Title: Piceatannol

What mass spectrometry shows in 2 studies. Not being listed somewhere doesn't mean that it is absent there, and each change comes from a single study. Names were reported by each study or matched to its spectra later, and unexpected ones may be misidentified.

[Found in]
plant tissue (Pleuropterus multiflorus) [1 study]
mixed tissues (Toxicodendron succedaneum) [1 study]
wood (microbial community) [1 study]